**Sus scrofa Golgi integral membrane protein 4 (GOLIM4)**

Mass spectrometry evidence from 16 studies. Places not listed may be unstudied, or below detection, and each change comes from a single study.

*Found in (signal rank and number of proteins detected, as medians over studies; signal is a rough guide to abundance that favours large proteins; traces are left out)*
* granulosa cells  rank 520 of 3700 (2 studies, 500 to 550)
* anterior pituitary cells  rank 820 of 6400 (1 study)
* glomerulus  rank 580 of 1400 (1 study)
* endometrium  rank 1100 of 5100 (1 study)
* liver  rank 1200 of 5600 (1 study)
* cecum  rank 1300 of 3500 (1 study)
* distal colon  rank 1600 of 3200 (1 study)
* left atrium  rank 2200 of 5200 (1 study)
* right atrium  rank 2200 of 5200 (1 study)
* longissimus dorsi muscle  rank 2300 of 5100 (1 study)
* proximal colon  rank 1900 of 3500 (1 study)
* ileum  rank 1900 of 3300 (1 study)
* pituitary gland  rank 2600 of 6400 (1 study)
* right ventricle  rank 2500 of 5000 (1 study)
* pancreas  rank 2900 of 6000 (1 study)
* left ventricle  rank 2700 of 5000 (1 study)
* lung  rank 2600 of 4600 (1 study)
* lung  rank 3300 of 6100 (1 study)
* pancreatic ductal organoids  rank 4400 of 8300 (1 study)

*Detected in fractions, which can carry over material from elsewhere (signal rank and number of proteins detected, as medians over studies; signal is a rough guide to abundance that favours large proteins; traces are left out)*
* seminal plasma, extracellular vesicles  rank 62 of 1200 (1 study)

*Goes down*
* 240 days vs 60 days of age [backfat of Ningxiang barrow pigs]: 1.5x (n=3)
* 360 days vs 60 days of age [backfat of Ningxiang barrow pigs]: 1.3x (n=3)
* 6 months vs 0 months old, small-body Lijiang pigs [longissimus dorsi muscle of small-body Lijiang pigs]: 5.4x (n=3)